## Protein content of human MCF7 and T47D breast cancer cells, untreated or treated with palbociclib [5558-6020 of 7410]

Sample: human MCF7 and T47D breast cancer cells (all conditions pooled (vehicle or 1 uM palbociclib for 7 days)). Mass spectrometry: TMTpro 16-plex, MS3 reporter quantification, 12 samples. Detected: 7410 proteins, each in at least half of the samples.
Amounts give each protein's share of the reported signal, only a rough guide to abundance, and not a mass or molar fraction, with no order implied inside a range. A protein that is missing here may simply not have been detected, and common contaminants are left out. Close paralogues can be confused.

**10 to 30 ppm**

| gene | protein |
| --- | --- |
| AATF | Protein AATF |
| ABCB8 | Mitochondrial potassium channel ATP-binding subunit |
| ABCC10 | ATP-binding cassette sub-family C member 10 |
| ABHD17C | Alpha/beta hydrolase domain-containing protein 17C |
| ABLIM2 | Actin-binding LIM protein 2 |
| ABT1 | Activator of basal transcription 1 |
| ACKR3 | Atypical chemokine receptor 3 |
| ACOT4 | Peroxisomal succinyl-coenzyme A thioesterase |
| ACOT8 | Acyl-coenzyme A thioesterase 8 |
| ACTR5 | Actin-related protein 5 |
| ADAP1 | Arf-GAP with dual PH domain-containing protein 1 |
| ADAT1 | tRNA-specific adenosine deaminase 1 |
| ADCK1 | AarF domain-containing protein kinase 1 |
| ADGRG6 | Adhesion G-protein coupled receptor G6 |
| ADNP2 | Activity-dependent neuroprotector homeobox protein 2 |
| ADSS1 | Adenylosuccinate synthetase isozyme 1 |
| AFG2B | ATPase family gene 2 protein homolog B |
| AGGF1 | Angiogenic factor with G patch and FHA domains 1 |
| AGMAT | Guanidino acid hydrolase, mitochondrial |
| AGPAT1 | 1-acyl-sn-glycerol-3-phosphate acyltransferase alpha |
| ALDH3A1 | Aldehyde dehydrogenase, dimeric NADP-preferring |
| ALG8 | Dolichyl pyrophosphate Glc1Man9GlcNAc2 alpha-1,3-glucosyltransferase |
| AMBRA1 | Activating molecule in BECN1-regulated autophagy protein 1 |
| ANAPC2 | Anaphase-promoting complex subunit 2 |
| ANKRD11 | Ankyrin repeat domain-containing protein 11 |
| ANKRD16 | Ankyrin repeat domain-containing protein 16 |
| ANKRD22 | Ankyrin repeat domain-containing protein 22 |
| ANKRD40 | Ankyrin repeat domain-containing protein 40 |
| ANKRD44 | Serine/threonine-protein phosphatase 6 regulatory ankyrin repeat subunit B |
| AP5M1 | AP-5 complex subunit mu-1 |
| AP5S1 | AP-5 complex subunit sigma-1 |
| ARHGAP32 | Rho GTPase-activating protein 32 |
| ARHGAP39 | Rho GTPase-activating protein 39 |
| ARHGAP8 | Rho GTPase-activating protein 8 |
| ARHGDIB | Rho GDP-dissociation inhibitor 2 |
| ARHGEF28 | Rho guanine nucleotide exchange factor 28 |
| ARIH2 | E3 ubiquitin-protein ligase ARIH2 |
| ARL14EP | ARL14 effector protein |
| ARL2BP | ADP-ribosylation factor-like protein 2-binding protein |
| ARMCX1 | Armadillo repeat-containing X-linked protein 1 |
| ASAP1 | Arf-GAP with SH3 domain, ANK repeat and PH domain-containing protein 1 |
| ASF1B | Histone chaperone ASF1B |
| ASH1L | Histone-lysine N-methyltransferase ASH1L |
| ATF1 | Cyclic AMP-dependent transcription factor ATF-1 |
| ATF2 | Cyclic AMP-dependent transcription factor ATF-2 |
| ATG4B | Cysteine protease ATG4B |
| ATG5 | Autophagy protein 5 |
| ATM | Serine-protein kinase ATM |
| ATP12A | Potassium-transporting ATPase alpha chain 2 |
| ATP2C2 | Calcium-transporting ATPase type 2C member 2 |
| ATP6V1G1 | V-type proton ATPase subunit G 1 |
| ATRIP | ATR-interacting protein |
| ATXN7 | Ataxin-7 |
| AVEN | Cell death regulator Aven |
| B4GALT4 | Beta-1,4-galactosyltransferase 4 |
| BCAR3 | Breast cancer anti-estrogen resistance protein 3 |
| BCL3 | B-cell lymphoma 3 protein |
| BCL7C | B-cell CLL/lymphoma 7 protein family member C |
| BET1L | BET1-like protein |
| BICD1 | Protein bicaudal D homolog 1 |
| BICDL2 | BICD family-like cargo adapter 2 |
| BLOC1S3 | Biogenesis of lysosome-related organelles complex 1 subunit 3 |
| BMAL1 | Basic helix-loop-helix ARNT-like protein 1 |
| BMI1 | Polycomb complex protein BMI-1 |
| BMP2K | BMP-2-inducible protein kinase |
| BNIPL | Bcl-2/adenovirus E1B 19 kDa-interacting protein 2-like protein |
| BORCS7 | BLOC-1-related complex subunit 7 |
| BRAF | Serine/threonine-protein kinase B-raf |
| BRCA1 | Breast cancer type 1 susceptibility protein |
| BRMS1L | Breast cancer metastasis-suppressor 1-like protein |
| BUB1 | Mitotic checkpoint serine/threonine-protein kinase BUB1 |
| C1orf122 | Uncharacterized protein C1orf122 |
| C3orf33 | Protein C3orf33 |
| C7orf25 | UPF0415 protein C7orf25 |
| CA5B | Carbonic anhydrase 5B, mitochondrial |
| CAPN15 | Calpain-15 |
| CARS2 | Probable cysteine--tRNA ligase, mitochondrial |
| CASZ1 | Zinc finger protein castor homolog 1 |
| CAV1 | Caveolin-1 |
| CBR4 | 3-oxoacyl-[acyl-carrier-protein] reductase |
| CC2D1B | Coiled-coil and C2 domain-containing protein 1B |
| CCDC120 | Coiled-coil domain-containing protein 120 |
| CCDC85A | Coiled-coil domain-containing protein 85A |
| CCM2 | Cerebral cavernous malformations 2 protein |
| CCNB1 | G2/mitotic-specific cyclin-B1 |
| CCNB2 | G2/mitotic-specific cyclin-B2 |
| CCP110 | Centriolar coiled-coil protein of 110 kDa |
| CDC42EP5 | Cdc42 effector protein 5 |
| CDCA3 | Cell division cycle-associated protein 3 |
| CDCA5 | Sororin |
| CDCA8 | Borealin |
| CDK6 | Cyclin-dependent kinase 6 |
| CDS2 | Phosphatidate cytidylyltransferase 2 |
| CEACAM6 | Cell adhesion molecule CEACAM6 |
| CENPC | Centromere protein C |
| CEP192 | Centrosomal protein of 192 kDa |
| CEP250 | Centrosome-associated protein CEP250 |
| CERS5 | Ceramide synthase 5 |
| CETN3 | Centrin-3 |
| CFAP36 | Cilia- and flagella-associated protein 36 |
| CHEK1 | Serine/threonine-protein kinase Chk1 |
| CHMP4C | Charged multivesicular body protein 4c |
| CHST14 | Carbohydrate sulfotransferase 14 |
| CIAO3 | Cytosolic iron-sulfur assembly component 3 |
| CLIC6 | Chloride intracellular channel protein 6 |
| CLYBL | Citramalyl-CoA lyase, mitochondrial |
| CMC4 | Cx9C motif-containing protein 4 |
| CNOT7 | CCR4-NOT transcription complex subunit 7 |
| COMMD5 | COMM domain-containing protein 5 |
| CPQ | Carboxypeptidase Q |
| CRADD | Death domain-containing protein CRADD |
| CREB1 | Cyclic AMP-responsive element-binding protein 1 |
| CRLF3 | Cytokine receptor-like factor 3 |
| CTNND2 | Catenin delta-2 |
| CTSV | Cathepsin L2 |
| CUL9 | Cullin-9 |
| CYB5R4 | Cytochrome b5 reductase 4 |
| CYHR1 | Cysteine and histidine-rich protein 1 |
| CYTH2 | Cytohesin-2 |
| DCAF5 | DDB1- and CUL4-associated factor 5 |
| DCP1B | mRNA-decapping enzyme 1B |
| DEGS1 | Sphingolipid delta(4)-desaturase DES1 |
| DERPC | Decreased expression in renal and prostate cancer protein |
| DHX33 | ATP-dependent RNA helicase DHX33 |
| DHX35 | Probable ATP-dependent RNA helicase DHX35 |
| DIAPH2 | Protein diaphanous homolog 2 |
| DKK1 | Dickkopf-related protein 1 |
| DMAC2 | Distal membrane-arm assembly complex protein 2 |
| DNAAF10 | Dynein axonemal assembly factor 10 |
| DNAJC14 | DnaJ homolog subfamily C member 14 |
| DNAJC15 | DnaJ homolog subfamily C member 15 |
| DNAJC25 | DnaJ homolog subfamily C member 25 |
| DNLZ | DNL-type zinc finger protein |
| DNMT3A | DNA (cytosine-5)-methyltransferase 3A |
| DYNC2I2 | Cytoplasmic dynein 2 intermediate chain 2 |
| DYNLT2B | Dynein light chain Tctex-type protein 2B |
| E4F1 | Transcription factor E4F1 |
| EAF1 | ELL-associated factor 1 |
| EEF1AKMT2 | EEF1A lysine methyltransferase 2 |
| EFEMP1 | EGF-containing fibulin-like extracellular matrix protein 1 |
| EIF2AK3 | Eukaryotic translation initiation factor 2-alpha kinase 3 |
| EIF4EBP1 | Eukaryotic translation initiation factor 4E-binding protein 1 |
| ELF3 | ETS-related transcription factor Elf-3 |
| ELMO2 | Engulfment and cell motility protein 2 |
| ENTPD5 | Nucleoside diphosphate phosphatase ENTPD5 |
| ESRRA | Steroid hormone receptor ERR1 |
| ESS2 | Splicing factor ESS-2 homolog |
| EURL | Protein EURL homolog |
| EXOSC5 | Exosome complex component RRP46 |
| FAM111A | Serine protease FAM111A |
| FAM210A | Protein FAM210A |
| FAM83G | Protein FAM83G |
| FAM8A1 | Protein FAM8A1 |
| FANCA | Fanconi anemia group A protein |
| FARS2 | Phenylalanine--tRNA ligase, mitochondrial |
| FBXO28 | F-box only protein 28 |
| FBXO3 | F-box only protein 3 |
| FBXO38 | F-box only protein 38 |
| FBXO4 | F-box only protein 4 |
| FERMT1 | Fermitin family homolog 1 |
| FN3K | Fructosamine-3-kinase |
| FNIP1 | Folliculin-interacting protein 1 |
| GCNT1 | Beta-1,3-galactosyl-O-glycosyl-glycoprotein beta-1,6-N-acetylglucosaminyltransferase |
| GDPGP1 | GDP-D-glucose phosphorylase 1 |
| GEMIN8 | Gem-associated protein 8 |
| GFER | FAD-linked sulfhydryl oxidase ALR |
| GFRA1 | GDNF family receptor alpha-1 |
| GIGYF1 | GRB10-interacting GYF protein 1 |
| GK3 | Glycerol kinase 3 |
| GNB4 | Guanine nucleotide-binding protein subunit beta-4 |
| GRB10 | Growth factor receptor-bound protein 10 |
| GSDMD | Gasdermin-D |
| GULP1 | PTB domain-containing engulfment adapter protein 1 |
| H2AC6 | Histone H2A type 1-C |
| HAUS8 | HAUS augmin-like complex subunit 8 |
| HCFC2 | Host cell factor 2 |
| HDAC7 | Histone deacetylase 7 |
| HERPUD1 | Homocysteine-responsive endoplasmic reticulum-resident ubiquitin-like domain member 1 protein |
| HIF1AN | Hypoxia-inducible factor 1-alpha inhibitor |
| HMGN3 | High mobility group nucleosome-binding domain-containing protein 3 |
| HPS5 | BLOC-2 complex member HPS5 |
| HSD17B1 | 17-beta-hydroxysteroid dehydrogenase type 1 |
| IAH1 | Isoamyl acetate-hydrolyzing esterase 1 homolog |
| ICAM1 | Intercellular adhesion molecule 1 |
| IFI6 | Interferon alpha-inducible protein 6 |
| IFT122 | Intraflagellar transport protein 122 homolog |
| IFT140 | Intraflagellar transport protein 140 homolog |
| IFT20 | Intraflagellar transport protein 20 homolog |
| IFT25 | Intraflagellar transport protein 25 homolog |
| IFT74 | Intraflagellar transport protein 74 homolog |
| IGSF1 | Immunoglobulin superfamily member 1 |
| INO80 | Chromatin-remodeling ATPase INO80 |
| INPP5F | Phosphatidylinositide phosphatase SAC2 |
| ISG20 | Interferon-stimulated gene 20 kDa protein |
| ISOC2 | Isochorismatase domain-containing protein 2 |
| ITGB6 | Integrin beta-6 |
| JMJD6 | Bifunctional arginine demethylase and lysyl-hydroxylase JMJD6 |
| JMJD7 | Bifunctional peptidase and (3S)-lysyl hydroxylase JMJD7 |
| JMY | Junction-mediating and -regulatory protein |
| KAT5 | Histone acetyltransferase KAT5 |
| KBTBD4 | Kelch repeat and BTB domain-containing protein 4 |
| KCMF1 | E3 ubiquitin-protein ligase KCMF1 |
| KDF1 | Keratinocyte differentiation factor 1 |
| KDM2B | Lysine-specific demethylase 2B |
| KDM4B | Lysine-specific demethylase 4B |
| KIAA1549 | UPF0606 protein KIAA1549 |
| KNSTRN | Small kinetochore-associated protein |
| KTI12 | Protein KTI12 homolog |
| LAMP2 | Lysosome-associated membrane glycoprotein 2 |
| LIMK1 | LIM domain kinase 1 |
| LIMK2 | LIM domain kinase 2 |
| LLPH | Protein LLP homolog |
| LMTK2 | Serine/threonine-protein kinase LMTK2 |
| LRCH4 | Leucine-rich repeat and calponin homology domain-containing protein 4 |
| LRRC8D | Volume-regulated anion channel subunit LRRC8D |
| LTO1 | Protein LTO1 homolog |
| LYPLAL1 | Lysophospholipase-like protein 1 |
| MALSU1 | Mitochondrial assembly of ribosomal large subunit protein 1 |
| MAN2A2 | Alpha-mannosidase 2x |
| MAP2K7 | Dual specificity mitogen-activated protein kinase kinase 7 |
| MAP3K4 | Mitogen-activated protein kinase kinase kinase 4 |
| MAPK8IP3 | C-Jun-amino-terminal kinase-interacting protein 3 |
| MAST2 | Microtubule-associated serine/threonine-protein kinase 2 |
| MBOAT2 | Membrane-bound glycerophospholipid O-acyltransferase 2 |
| MED10 | Mediator of RNA polymerase II transcription subunit 10 |
| MED25 | Mediator of RNA polymerase II transcription subunit 25 |
| MED30 | Mediator of RNA polymerase II transcription subunit 30 |
| MED6 | Mediator of RNA polymerase II transcription subunit 6 |
| MEGF9 | Multiple epidermal growth factor-like domains protein 9 |
| METTL15 | 12S rRNA N(4)-cytidine methyltransferase METTL15 |
| MFGE8 | Lactadherin |
| MFSD1 | Lysosomal dipeptide transporter MFSD1 |
| MFSD6 | Major facilitator superfamily domain-containing protein 6 |
| MIER1 | Mesoderm induction early response protein 1 |
| MISP3 | Uncharacterized protein MISP3 |
| MKRN1 | E3 ubiquitin-protein ligase makorin-1 |
| MLF2 | Myeloid leukemia factor 2 |
| MLLT1 | Protein ENL |
| MLST8 | Target of rapamycin complex subunit LST8 |
| MLX | Max-like protein X |
| MMS22L | Protein MMS22-like |
| MPDZ | Multiple PDZ domain protein |
| MRPL42 | Large ribosomal subunit protein mL42 |
| MRPS14 | Small ribosomal subunit protein uS14m |
| MSI1 | RNA-binding protein Musashi homolog 1 |
| MTARC2 | Mitochondrial amidoxime reducing component 2 |
| MTG2 | Mitochondrial ribosome-associated GTPase 2 |
| MTHFR | Methylenetetrahydrofolate reductase (NADPH) |
| MTO1 | 5-taurinomethyluridine-[tRNA] synthase subunit MTO1, mitochondrial |
| MTUS1 | Microtubule-associated tumor suppressor 1 |
| MXRA7 | Matrix-remodeling-associated protein 7 |
| MYL6B | Myosin light chain 6B |
| MZT2B | Mitotic-spindle organizing protein 2B |
| N4BP3 | NEDD4-binding protein 3 |
| NAA20 | N-alpha-acetyltransferase 20 |
| NAPB | Beta-soluble NSF attachment protein |
| NBEA | Neurobeachin |
| NCAPH2 | Condensin-2 complex subunit H2 |
| NCBP2AS2 | Protein NCBP2AS2 |
| NCKIPSD | NCK-interacting protein with SH3 domain |
| NCOA6 | Nuclear receptor coactivator 6 |
| NDUFA3 | NADH dehydrogenase [ubiquinone] 1 alpha subcomplex subunit 3 |
| NDUFAF5 | Arginine-hydroxylase NDUFAF5, mitochondrial |
| NDUFAF7 | Protein arginine methyltransferase NDUFAF7, mitochondrial |
| NDUFB4 | NADH dehydrogenase [ubiquinone] 1 beta subcomplex subunit 4 |
| NECTIN1 | Nectin-1 |
| NEK6 | Serine/threonine-protein kinase Nek6 |
| NEPRO | Nucleolus and neural progenitor protein |
| NES | Nestin |
| NFIA | Nuclear factor 1 A-type |
| NKIRAS1 | NF-kappa-B inhibitor-interacting Ras-like protein 1 |
| NMRK1 | Nicotinamide riboside kinase 1 |
| NOMO3 | BOS complex subunit NOMO3 |
| NR2C2 | Nuclear receptor subfamily 2 group C member 2 |
| NSMCE4A | Non-structural maintenance of chromosomes element 4 homolog A |
| NT5C3B | 7-methylguanosine phosphate-specific 5'-nucleotidase |
| NUDT15 | Nucleotide triphosphate diphosphatase NUDT15 |
| NUDT16 | U8 snoRNA-decapping enzyme |
| NUDT7 | Peroxisomal coenzyme A diphosphatase NUDT7 |
| NXT1 | NTF2-related export protein 1 |
| OBSL1 | Obscurin-like protein 1 |
| OSGEPL1 | tRNA N6-adenosine threonylcarbamoyltransferase, mitochondrial |
| OXNAD1 | Oxidoreductase NAD-binding domain-containing protein 1 |
| P2RX4 | P2X purinoceptor 4 |
| PAIP2 | Polyadenylate-binding protein-interacting protein 2 |
| PALM3 | Paralemmin-3 |
| PCBD2 | Pterin-4-alpha-carbinolamine dehydratase 2 |
| PDK3 | [Pyruvate dehydrogenase (acetyl-transferring)] kinase isozyme 3, mitochondrial |
| PDP1 | [Pyruvate dehydrogenase [acetyl-transferring]]-phosphatase 1, mitochondrial |
| PHF12 | PHD finger protein 12 |
| PIAS1 | E3 SUMO-protein ligase PIAS1 |
| PIGG | GPI ethanolamine phosphate transferase 2, catalytic subunit |
| PINX1 | PIN2/TERF1-interacting telomerase inhibitor 1 |
| PIP4K2B | Phosphatidylinositol 5-phosphate 4-kinase type-2 beta |
| PLPP2 | Phospholipid phosphatase 2 |
| PLXNA1 | Plexin-A1 |
| POLL | DNA polymerase lambda |
| POP5 | Ribonuclease P/MRP protein subunit POP5 |
| PPFIA4 | Liprin-alpha-4 |
| PPM1F | Protein phosphatase 1F |
| PPP1R18 | Phostensin |
| PPP4R3B | Serine/threonine-protein phosphatase 4 regulatory subunit 3B |
| PPP4R4 | Serine/threonine-protein phosphatase 4 regulatory subunit 4 |
| PPT2 | Lysosomal thioesterase PPT2 |
| PRELID3B | PRELI domain containing protein 3B |
| PRKAR1B | cAMP-dependent protein kinase type I-beta regulatory subunit |
| PRR15L | Proline-rich protein 15-like protein |
| PRR36 | Proline-rich protein 36 |
| PSEN1 | Presenilin-1 |
| PTEN | Phosphatidylinositol 3,4,5-trisphosphate 3-phosphatase and dual-specificity protein phosphatase PTEN |
| PTPN9 | Tyrosine-protein phosphatase non-receptor type 9 |
| PUS3 | tRNA pseudouridine(38/39) synthase |
| PUS7L | Pseudouridylate synthase PUS7L |
| PWWP2B | PWWP domain-containing protein 2B |
| QPCTL | Glutaminyl-peptide cyclotransferase-like protein |
| R3HCC1L | Coiled-coil domain-containing protein R3HCC1L |
| RAB17 | Ras-related protein Rab-17 |
| RAB3A | Ras-related protein Rab-3A |
| RAB4B | Ras-related protein Rab-4B |
| RABAC1 | Prenylated Rab acceptor protein 1 |
| RAD18 | E3 ubiquitin-protein ligase RAD18 |
| RAP2C | Ras-related protein Rap-2c |
| RAPGEF1 | Rap guanine nucleotide exchange factor 1 |
| RAPGEFL1 | Rap guanine nucleotide exchange factor-like 1 |
| RASEF | Ras and EF-hand domain-containing protein |
| RASSF7 | Ras association domain-containing protein 7 |
| RBBP8NL | RBBP8 N-terminal-like protein |
| RBL2 | Retinoblastoma-like protein 2 |
| RBMX2 | RNA-binding motif protein, X-linked 2 |
| RBPMS | RNA-binding protein with multiple splicing |
| RCHY1 | RING finger and CHY zinc finger domain-containing protein 1 |
| RECQL4 | ATP-dependent DNA helicase Q4 |
| REPS2 | RalBP1-associated Eps domain-containing protein 2 |
| RET | Proto-oncogene tyrosine-protein kinase receptor Ret |
| RFT1 | Man(5)GlcNAc(2)-PP-dolichol translocation protein RFT1 |
| RFXAP | Regulatory factor X-associated protein |
| RIOK1 | Serine/threonine-protein kinase RIO1 |
| RIOK2 | Serine/threonine-protein kinase RIO2 |
| RNF149 | E3 ubiquitin-protein ligase RNF149 |
| RNF167 | E3 ubiquitin-protein ligase RNF167 |
| RNF25 | E3 ubiquitin-protein ligase RNF25 |
| RNF7 | RING-box protein 2 |
| ROBO1 | Roundabout homolog 1 |
| RPAP2 | Putative RNA polymerase II subunit B1 CTD phosphatase RPAP2 |
| RPLP1 | Large ribosomal subunit protein P1 |
| RSPRY1 | RING finger and SPRY domain-containing protein 1 |
| RSRC1 | Serine/Arginine-related protein 53 |
| RWDD1 | RWD domain-containing protein 1 |
| SAMD9L | Sterile alpha motif domain-containing protein 9-like |
| SARAF | Store-operated calcium entry-associated regulatory factor |
| SCAPER | S phase cyclin A-associated protein in the endoplasmic reticulum |
| SCD5 | Stearoyl-CoA desaturase 5 |
| SCML2 | Sex comb on midleg-like protein 2 |
| SCO1 | Protein SCO1 homolog, mitochondrial |
| SDR16C5 | Epidermal retinol dehydrogenase 2 |
| SDR39U1 | Epimerase family protein SDR39U1 |
| SECISBP2L | Selenocysteine insertion sequence-binding protein 2-like |
| SELENOO | Protein adenylyltransferase SelO, mitochondrial |
| SELENOT | Thioredoxin reductase-like selenoprotein T |
| SENP2 | Sentrin-specific protease 2 |
| SENP3 | Sentrin-specific protease 3 |
| SENP5 | Sentrin-specific protease 5 |
| SENP6 | Sentrin-specific protease 6 |
| SERINC5 | Serine incorporator 5 |
| SH3YL1 | SH3 domain-containing YSC84-like protein 1 |
| SHARPIN | Sharpin |
| SIDT1 | SID1 transmembrane family member 1 |
| SIGMAR1 | Sigma non-opioid intracellular receptor 1 |
| SKA3 | Spindle and kinetochore-associated protein 3 |
| SLC16A3 | Monocarboxylate transporter 4 |
| SLC20A2 | Sodium-dependent phosphate transporter 2 |
| SLC30A6 | Zinc transporter 6 |
| SLC30A9 | Proton-coupled zinc antiporter SLC30A9, mitochondrial |
| SLC35F6 | Solute carrier family 35 member F6 |
| SLC37A1 | Glucose-6-phosphate exchanger SLC37A1 |
| SLC38A2 | Sodium-coupled neutral amino acid symporter 2 |
| SLC39A14 | Metal cation symporter ZIP14 |
| SLC44A1 | Choline transporter-like protein 1 |
| SLC9A2 | Sodium/hydrogen exchanger 2 |
| SLC9A6 | Sodium/hydrogen exchanger 6 |
| SLC9A7 | Sodium/hydrogen exchanger 7 |
| SMG6 | Telomerase-binding protein EST1A |
| SMYD3 | Histone-lysine N-methyltransferase SMYD3 |
| SNTA1 | Alpha-1-syntrophin |
| SOS1 | Son of sevenless homolog 1 |
| SOX13 | Transcription factor SOX-13 |
| SPIN1 | Spindlin-1 |
| SPIRE1 | Protein spire homolog 1 |
| SPTBN4 | Spectrin beta chain, non-erythrocytic 4 |
| SRCIN1 | SRC kinase signaling inhibitor 1 |
| SRR | Serine racemase |
| ST6GALNAC2 | Alpha-N-acetylgalactosaminide alpha-2,6-sialyltransferase 2 |
| STARD13 | StAR-related lipid transfer protein 13 |
| STK38L | Serine/threonine-protein kinase 38-like |
| STX16 | Syntaxin-16 |
| TAF2 | Transcription initiation factor TFIID subunit 2 |
| TAF5L | TAF5-like RNA polymerase II p300/CBP-associated factor-associated factor 65 kDa subunit 5L |
| TAF6L | TAF6-like RNA polymerase II p300/CBP-associated factor-associated factor 65 kDa subunit 6L |
| TBX2 | T-box transcription factor TBX2 |
| TENT4B | Terminal nucleotidyltransferase 4B |
| TFAP2C | Transcription factor AP-2 gamma |
| THNSL2 | Threonine synthase-like 2 |
| TIMM10B | Mitochondrial import inner membrane translocase subunit Tim10 B |
| TIMM29 | Mitochondrial import inner membrane translocase subunit Tim29 |
| TMEM102 | Transmembrane protein 102 |
| TMEM135 | Transmembrane protein 135 |
| TMEM164 | Transmembrane protein 164 |
| TMEM175 | Endosomal/lysosomal proton channel TMEM175 |
| TMEM181 | Transmembrane protein 181 |
| TMEM30B | Cell cycle control protein 50B |
| TMEM50A | Transmembrane protein 50A |
| TMUB1 | Transmembrane and ubiquitin-like domain-containing protein 1 |
| TNRC18 | Trinucleotide repeat-containing gene 18 protein |
| TOP3A | DNA topoisomerase 3-alpha |
| TP53BP2 | Apoptosis-stimulating of p53 protein 2 |
| TPCN1 | Two pore channel protein 1 |
| TRAM2 | Translocating chain-associated membrane protein 2 |
| TRAPPC1 | Trafficking protein particle complex subunit 1 |
| TRIM11 | E3 ubiquitin-protein ligase TRIM11 |
| TRIM14 | Tripartite motif-containing protein 14 |
| TRMT12 | tRNA wybutosine-synthesizing protein 2 homolog |
| TRNAU1AP | tRNA selenocysteine 1-associated protein 1 |
| TRPM7 | Transient receptor potential cation channel subfamily M member 7 |
| TSC22D2 | TSC22 domain family protein 2 |
| TSEN15 | tRNA-splicing endonuclease subunit Sen15 |
| TSPAN14 | Tetraspanin-14 |
| TSSC4 | U5 small nuclear ribonucleoprotein TSSC4 |
| TTC12 | Tetratricopeptide repeat protein 12 |
| TTC17 | Tetratricopeptide repeat protein 17 |
| TTC3 | E3 ubiquitin-protein ligase TTC3 |
| TTC39C | Tetratricopeptide repeat protein 39C |
| TUBA8 | Tubulin alpha-8 chain |
| TUBB3 | Tubulin beta-3 chain |
| TUSC3 | Dolichyl-diphosphooligosaccharide--protein glycosyltransferase subunit TUSC3 |
| TYK2 | Non-receptor tyrosine-protein kinase TYK2 |
| TYSND1 | Peroxisomal leader peptide-processing protease |
| TYW1 | S-adenosyl-L-methionine-dependent tRNA 4-demethylwyosine synthase TYW1 |
| UBAC2 | Ubiquitin-associated domain-containing protein 2 |
| UBL3 | Ubiquitin-like protein 3 |
| USE1 | Vesicle transport protein USE1 |
| USP46 | Ubiquitin carboxyl-terminal hydrolase 46 |
| VEZF1 | Vascular endothelial zinc finger 1 |
| VMA22 | Vacuolar ATPase assembly protein VMA22 |
| VMP1 | Vacuole membrane protein 1 |
| VPS37C | Vacuolar protein sorting-associated protein 37C |
| WDR13 | WD repeat-containing protein 13 |
| WDR41 | WD repeat-containing protein 41 |
| WDR81 | WD repeat-containing protein 81 |
| WDTC1 | WD and tetratricopeptide repeats protein 1 |
| WEE1 | Wee1-like protein kinase |
| WWOX | WW domain-containing oxidoreductase |
| YIPF6 | Protein YIPF6 |
| ZC3H3 | Zinc finger CCCH domain-containing protein 3 |
| ZCCHC9 | Zinc finger CCHC domain-containing protein 9 |
| ZFYVE26 | Zinc finger FYVE domain-containing protein 26 |
| ZMAT5 | Zinc finger matrin-type protein 5 |
| ZNF16 | Zinc finger protein 16 |
| ZNF177 | Zinc finger protein 177 |
| ZNF280D | Zinc finger protein 280D |
| ZNF516 | Zinc finger protein 516 |
| ZNF714 | Zinc finger protein 714 |
| ZNF740 | Zinc finger protein 740 |
| ZNHIT1 | Zinc finger HIT domain-containing protein 1 |